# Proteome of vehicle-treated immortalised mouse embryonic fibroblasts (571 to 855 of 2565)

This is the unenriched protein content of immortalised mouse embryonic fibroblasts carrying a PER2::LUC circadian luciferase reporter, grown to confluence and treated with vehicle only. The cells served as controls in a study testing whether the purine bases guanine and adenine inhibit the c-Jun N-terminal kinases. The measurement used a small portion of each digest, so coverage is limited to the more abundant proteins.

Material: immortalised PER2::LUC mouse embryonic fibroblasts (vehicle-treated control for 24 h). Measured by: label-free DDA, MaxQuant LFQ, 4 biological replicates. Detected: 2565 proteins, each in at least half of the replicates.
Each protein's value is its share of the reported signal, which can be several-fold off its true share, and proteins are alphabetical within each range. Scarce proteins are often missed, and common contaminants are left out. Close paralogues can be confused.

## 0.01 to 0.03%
Alanine--tRNA ligase, mitochondrial (Aars2); Acetyl-CoA acetyltransferase, mitochondrial (Acat1); Apoptotic chromatin condensation inducer in the nucleus (Acin1); Cytoplasmic aconitate hydratase (Aco1); Cytosolic acyl coenzyme A thioester hydrolase (Acot7); Acyl-coenzyme A thioesterase 9, mitochondrial (Acot9/Acot10); Actin, cytoplasmic 2 (Actg1); Actin-like protein 6A (Actl6a); Alpha-centractin (Actr1a); Actin-related protein 2 (Actr2); Actin-related protein 3 (Actr3).
Alcohol dehydrogenase class-3 (Adh5); Adenosine kinase (Adk); Activator of 90 kDa heat shock protein ATPase homolog 1 (Ahsa1); Aminoacyl tRNA synthase complex-interacting multifunctional protein 2 (Aimp2); Adenylate kinase 2, mitochondrial (Ak2); Aldo-keto reductase family 1 member A1 (Akr1a1); Aldehyde dehydrogenase, mitochondrial (Aldh2); Annexin A7 (Anxa7); AP-2 complex subunit alpha-2 (Ap2a2); AP-2 complex subunit beta (Ap2b1); DNA repair nuclease/redox regulator APEX1 (Apex1).
Adenine phosphoribosyltransferase (Aprt); Coatomer subunit delta (Arcn1); ADP-ribosylation factor 3 (Arf3/Arf1/Arf2); Rho guanine nucleotide exchange factor 40 (Arhgef40); Acid ceramidase (Asah1); Copper transport protein ATOX1 (Atox1); V-type proton ATPase catalytic subunit A (Atp6v1a); V-type proton ATPase subunit B, brain isoform (Atp6v1b2); V-type proton ATPase subunit G 1 (Atp6v1g1); B-cell receptor-associated protein 31 (Bcap31); BH3-interacting domain death agonist (Bid).
Multifunctional protein CAD (Cad); Calcium/calmodulin-dependent protein kinase type II subunit delta (Camk2d); Calpain-2 catalytic subunit (Capn2); Caprin-1 (Caprin1); F-actin-capping protein subunit beta (Capzb); Cysteine--tRNA ligase, cytoplasmic (Cars1); Catalase (Cat); Cell division cycle and apoptosis regulator protein 1 (Ccar1); Cell cycle and apoptosis regulator protein 2 (Ccar2); Hsp90 co-chaperone Cdc37 (Cdc37); Cyclin-dependent kinase 1 (Cdk1).
Craniofacial development protein 1 (Cfdp1); MICOS complex subunit Mic19 (Chchd3); Charged multivesicular body protein 4b (Chmp4b); ATP-dependent Clp protease proteolytic subunit, mitochondrial (Clpp); Clathrin light chain A (Clta); Protein canopy homolog 2 (Cnpy2); Coatomer subunit beta' (Copb2); Coatomer subunit epsilon (Cope); Coatomer subunit gamma-1 (Copg1); Cytochrome c oxidase subunit 6B1 (Cox6b1); Cleavage and polyadenylation specificity factor subunit 6 (Cpsf6).
Cyclic AMP-responsive element-binding protein 1 (Creb1); Cystathionine gamma-lyase (Cth); Catenin alpha-1 (Ctnna1); Cathepsin D (Ctsd); Procathepsin L (Ctsl); Spliceosome-associated protein CWC27 homolog (Cwc27); Cytochrome c1, heme protein, mitochondrial (Cyc1); Cytochrome c, somatic (Cycs); Aspartate--tRNA ligase, cytoplasmic (Dars1); DAZ-associated protein 1 (Dazap1); ATP-dependent RNA helicase DDX1 (Ddx1).
Probable ATP-dependent RNA helicase DDX6 (Ddx6); ATP-dependent RNA helicase DHX15 (Dhx15); Exosome complex exonuclease RRP44 (Dis3); Dihydrolipoyllysine-residue succinyltransferase component of 2-oxoglutarate dehydrogenase complex, mitochondrial (Dlst); DnaJ homolog subfamily A member 1 (Dnaja1); DnaJ homolog subfamily A member 2 (Dnaja2); Dynamin-2 (Dnm2); Cytoplasmic dynein 1 heavy chain 1 (Dync1h1); Cytoplasmic dynein 1 intermediate chain 2 (Dync1i2); Enoyl-CoA hydratase, mitochondrial (Echs1); Enoyl-CoA delta isomerase 1, mitochondrial (Eci1).
Endothelial differentiation-related factor 1 (Edf1); EGF-containing fibulin-like extracellular matrix protein 2 (Efemp2); 116 kDa U5 small nuclear ribonucleoprotein component (Eftud2); EH domain-containing protein 1 (Ehd1); Eukaryotic translation initiation factor 2 subunit 2 (Eif2s2); Eukaryotic translation initiation factor 3 subunit A (Eif3a); Eukaryotic translation initiation factor 3 subunit E (Eif3e); Eukaryotic translation initiation factor 3 subunit J-A (Eif3j1/Eif3j2); Eukaryotic translation initiation factor 5B (Eif5b); Elongator complex protein 2 (Elp2); EMILIN-1 (Emilin1).
Endoplasmic reticulum-Golgi intermediate compartment protein 1 (Ergic1); Electron transfer flavoprotein subunit alpha, mitochondrial (Etfa); Protein FAM162A (Fam162a); Protein FAM3C (Fam3c); Protein FAM98A (Fam98a); Phenylalanine--tRNA ligase alpha subunit (Farsa); Fibrillin-1 (Fbn1); Peptidyl-prolyl cis-trans isomerase FKBP10 (Fkbp10); Ferritin light chain 1 (Ftl1); Far upstream element-binding protein 1 (Fubp1); FYVE and coiled-coil domain-containing protein 1 (Fyco1).
Ras GTPase-activating protein-binding protein 1 (G3bp1); Lysosomal alpha-glucosidase (Gaa); Golgi-associated plant pathogenesis-related protein 1 (Glipr2); N-acetylglucosamine-6-sulfatase (Gns); Aspartate aminotransferase, cytoplasmic (Got1); Trifunctional enzyme subunit beta, mitochondrial (Hadhb); Histidine--tRNA ligase, cytoplasmic (Hars1); Vigilin (Hdlbp); High mobility group nucleosome-binding domain-containing protein 5 (Hmgn5); Heterogeneous nuclear ribonucleoprotein H3 (Hnrnph3); Heterogeneous nuclear ribonucleoprotein L-like (Hnrnpll).
Heterogeneous nuclear ribonucleoprotein U-like protein 1 (Hnrnpul1); Hypoxanthine-guanine phosphoribosyltransferase (Hprt1); 3-hydroxyacyl-CoA dehydrogenase type-2 (Hsd17b10); Very-long-chain 3-oxoacyl-CoA reductase (Hsd17b12); Peroxisomal multifunctional enzyme type 2 (Hsd17b4); Huntingtin-interacting protein K (Hypk); Isoleucine--tRNA ligase, cytoplasmic (Iars1); Cation-independent mannose-6-phosphate receptor (Igf2r); Interleukin enhancer-binding factor 2 (Ilf2); Scaffold protein ILK (Ilk); Inosine-5'-monophosphate dehydrogenase 2 (Impdh2).
Importin-5 (Ipo5); Integrin alpha-11 (Itga11); Integrin beta-5 (Itgb5); Jupiter microtubule associated homolog 1 (Jpt1); Alpha-ketoglutarate dehydrogenase component 4 (Kgd4); GTPase KRas (Kras); Lysosome-associated membrane glycoprotein 1 (Lamp1); Cytosol aminopeptidase (Lap3); Protein ERGIC-53 (Lman1); Lon protease homolog, mitochondrial (Lonp1); Leucine-rich repeat-containing protein 47 (Lrrc47).
U6 snRNA-associated Sm-like protein LSm2 (Lsm2); U6 snRNA-associated Sm-like protein LSm3 (Lsm3); U6 snRNA-associated Sm-like protein LSm8 (Lsm8); Leukotriene A-4 hydrolase (Lta4h); Putative RNA-binding protein Luc7-like 2 (Luc7l2); Cation-dependent mannose-6-phosphate receptor (M6pr); Core histone macro-H2A.2 (Macroh2a2); Protein mago nashi homolog (Magoh/Magohb); Microtubule-associated protein 6 (Map6); Matrin-3 (Matr3); Muscleblind-like protein 2 (Mbnl2).
DNA replication licensing factor MCM4 (Mcm4); DNA replication licensing factor MCM5 (Mcm5); DNA replication licensing factor MCM6 (Mcm6); DNA replication licensing factor MCM7 (Mcm7); NADP-dependent malic enzyme (Me1); Protein MEMO1 (Memo1); Mitochondrial pyruvate carrier 1 (Mpc1); Mitochondrial carrier homolog 2 (Mtch2); Monofunctional C1-tetrahydrofolate synthase, mitochondrial (Mthfd1l); Myeloid-associated differentiation marker (Myadm); Myeloid-derived growth factor (Mydgf).
MYG1 exonuclease (Myg1); Myosin regulatory light polypeptide 9 (Myl9); Unconventional myosin-Ic (Myo1c); N-alpha-acetyltransferase 50 (Naa50); Protein NDRG3 (Ndrg3); Glycylpeptide N-tetradecanoyltransferase 1 (Nmt1); 28S rRNA (cytosine-C(5))-methyltransferase (Nop2); Nucleolar protein 58 (Nop58); NPC intracellular cholesterol transporter 2 (Npc2); Nucleoplasmin-3 (Npm3); 7-methylguanosine phosphate-specific 5'-nucleotidase (Nt5c3b).
Nuclear migration protein nudC (Nudc); Cleavage and polyadenylation specificity factor subunit 5 (Nudt21); Nuclear mitotic apparatus protein 1 (Numa1); Ornithine aminotransferase, mitochondrial (Oat); Serine/threonine-protein kinase PAK 2 (Pak2); Palladin (Palld); Alpha-parvin (Parva); Programmed cell death protein 5 (Pdcd5); Platelet-derived growth factor receptor beta (Pdgfrb); Pyruvate dehydrogenase E1 component subunit alpha, somatic form, mitochondrial (Pdha1); Protein disulfide-isomerase A4 (Pdia4).
PDZ and LIM domain protein 7 (Pdlim7); Phosphatidylinositol-binding clathrin assembly protein (Picalm); Piezo-type mechanosensitive ion channel component 1 (Piezo1); Peptidyl-prolyl cis-trans isomerase NIMA-interacting 1 (Pin1); Phosphatidylinositol transfer protein beta isoform (Pitpnb); Plasminogen receptor (KT) (Plgrkt); Perilipin-3 (Plin3); Purine nucleoside phosphorylase (Pnp); Liprin-beta-1 (Ppfibp1); Serine/threonine-protein phosphatase PP1-beta catalytic subunit (Ppp1cb); Serine/threonine-protein phosphatase 2A catalytic subunit alpha isoform (Ppp2ca).
Protein arginine N-methyltransferase 1 (Prmt1); Pre-mRNA-processing factor 19 (Prpf19); Ribose-phosphate pyrophosphokinase 2 (Prps2); Proteasome subunit alpha type-1 (Psma1); Proteasome subunit alpha type-2 (Psma2); Proteasome subunit beta type-4 (Psmb4); 26S proteasome regulatory subunit 4 (Psmc1); 26S proteasome regulatory subunit 7 (Psmc2); 26S proteasome regulatory subunit 6B (Psmc4); 26S proteasome regulatory subunit 10B (Psmc6); 26S proteasome non-ATPase regulatory subunit 11 (Psmd11).
26S proteasome non-ATPase regulatory subunit 14 (Psmd14); 26S proteasome non-ATPase regulatory subunit 3 (Psmd3); 26S proteasome non-ATPase regulatory subunit 6 (Psmd6); 26S proteasome non-ATPase regulatory subunit 7 (Psmd7); Phosphoserine phosphatase (Psph); Prothymosin alpha (Ptma); Peptidyl-tRNA hydrolase 2, mitochondrial (Ptrh2); Pituitary tumor-transforming gene 1 protein-interacting protein (Pttg1ip); Transcriptional activator protein Pur-alpha (Pura); Ras-related protein Rab-5C (Rab5c); Ras-related C3 botulinum toxin substrate 1 (Rac1/Rac3/Rac2).
Ran-binding protein 3 (Ranbp3); Histone-binding protein RBBP4 (Rbbp4); RNA-binding protein 14 (Rbm14); RNA-binding protein 8A (Rbm8a); Reticulocalbin-3 (Rcn3); RNA-binding protein with serine-rich domain 1 (Rnps1); Large ribosomal subunit protein eL33 (Rpl35a); Large ribosomal subunit protein eL38 (Rpl38); Small ribosomal subunit protein eS19 (Rps19); Small ribosomal subunit protein eS24 (Rps24); Ras-related protein R-Ras2 (Rras2).
Ribosomal L1 domain-containing protein 1 (Rsl1d1); Protein S100-A4 (S100a4); SUMO-activating enzyme subunit 1 (Sae1); Succinate dehydrogenase [ubiquinone] flavoprotein subunit, mitochondrial (Sdha); Septin-10 (Septin10); Septin-9 (Septin9); Splicing factor 3A subunit 1 (Sf3a1); Splicing factor 3B subunit 3 (Sf3b3); Sideroflexin-3 (Sfxn3); SH3 domain-binding glutamic acid-rich-like protein 3 (Sh3bgrl3); Sodium-coupled neutral amino acid symporter 2 (Slc38a2).
Cationic amino acid transporter 2 (Slc7a2); SRA stem-loop-interacting RNA-binding protein, mitochondrial (Slirp); WD40 repeat-containing protein SMU1 (Smu1); U5 small nuclear ribonucleoprotein 200 kDa helicase (Snrnp200); U5 small nuclear ribonucleoprotein 40 kDa protein (Snrnp40); U1 small nuclear ribonucleoprotein A (Snrpa); Sorting nexin-3 (Snx3); Superoxide dismutase [Mn], mitochondrial (Sod2); Proto-oncogene tyrosine-protein kinase Src (Src); Spermidine synthase (Srm); Serine/arginine repetitive matrix protein 2 (Srrm2).
Serine/arginine-rich splicing factor 10 (Srsf10); Serine/arginine-rich splicing factor 6 (Srsf6); Translocon-associated protein subunit gamma (Ssr3); Stathmin (Stmn1); Activated RNA polymerase II transcriptional coactivator p15 (Sub1); Succinate--CoA ligase [ADP-forming] subunit beta, mitochondrial (Sucla2); Succinate--CoA ligase [ADP/GDP-forming] subunit alpha, mitochondrial (Suclg1); SUN domain-containing protein 2 (Sun2); FACT complex subunit SPT16 (Supt16h); Nesprin-2 (Syne2); Transaldolase (Taldo1).
Tubulin-specific chaperone A (Tbca); Transcription elongation factor A protein 1 (Tcea1); TFG protein (Tfg); Thimet oligopeptidase (Thop1); Transmembrane emp24 domain-containing protein 7 (Tmed7); Transmembrane emp24 domain-containing protein 9 (Tmed9); Tropomodulin-3 (Tmod3); Transportin-1 (Tnpo1); Multifunctional methyltransferase subunit TRM112-like protein (Trmt112); TSC22 domain family protein 1 (Tsc22d1); Tubulin--tyrosine ligase-like protein 12 (Ttll12).
Tubulin beta-2A chain (Tubb2a); Thioredoxin domain-containing protein 12 (Txndc12); Thioredoxin domain-containing protein 17 (Txndc17); Thioredoxin-like protein 1 (Txnl1); Thioredoxin reductase 1, cytoplasmic (Txnrd1); NEDD8-activating enzyme E1 catalytic subunit (Uba3); Ubiquitin-associated protein 2-like (Ubap2l); NEDD8-conjugating enzyme Ubc12 (Ube2m); Ubiquilin-1 (Ubqln1); UDP-glucose 6-dehydrogenase (Ugdh); UDP-glucose:glycoprotein glucosyltransferase 1 (Uggt1).
Ubiquitin carboxyl-terminal hydrolase 14 (Usp14); Ubiquitin carboxyl-terminal hydrolase 5 (Usp5); Ubiquitin carboxyl-terminal hydrolase 9X (Usp9x); Vesicle-associated membrane protein-associated protein A (Vapa); Vasodilator-stimulated phosphoprotein (Vasp); Vacuolar protein sorting-associated protein 26A (Vps26a); 5'-3' exoribonuclease 2 (Xrn2); Tyrosine--tRNA ligase, cytoplasmic (Yars1); Y-box-binding protein 3 (Ybx3); BUB3-interacting and GLEBS motif-containing protein ZNF207 (Znf207).